## Ubiquitination changes in human TMD8 lymphoma cells after 15 minutes of CSK inhibition

CSK phosphorylates the inhibitory C-terminal tyrosine of Src-family kinases such as LYN, so a CSK inhibitor lets these kinases become active. TMD8 diffuse large B-cell lymphoma cells, which rely on B-cell receptor signalling, were exposed to 500 nM of a CSK inhibitor or DMSO for 15 minutes. Ubiquitin-modified lysines were captured through their diglycine remnant and compared by SILAC.

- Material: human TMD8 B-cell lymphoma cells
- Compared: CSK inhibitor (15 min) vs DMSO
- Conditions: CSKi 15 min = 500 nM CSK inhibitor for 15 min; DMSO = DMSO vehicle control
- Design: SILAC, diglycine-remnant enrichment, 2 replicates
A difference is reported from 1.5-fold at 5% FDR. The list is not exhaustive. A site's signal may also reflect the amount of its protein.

Of 2169 ubiquitination (GlyGly on lysine) sites compared, 7 were higher and none lower in “CSKi 15 min” than in “DMSO”.

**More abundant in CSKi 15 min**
- LYN K338, Tyrosine-protein kinase Lyn [P07948]	25x, 2/2 agree
- LYN K40, Tyrosine-protein kinase Lyn [P07948]	17x, 2/2 agree
- LYN K278, Tyrosine-protein kinase Lyn [P07948]	14x, 2/2 agree
- LYN K162, Tyrosine-protein kinase Lyn [P07948]	13x, 2/2 agree
- LYN K213, Tyrosine-protein kinase Lyn [P07948]	11x, 2/2 agree
- LYN K181, Tyrosine-protein kinase Lyn [P07948]	7.5x, 2/2 agree
- LYN K20, Tyrosine-protein kinase Lyn [P07948]	7.4x, 2/2 agree

All the significant changes are increases on lysines of the Src-family kinase LYN. No site decreased significantly.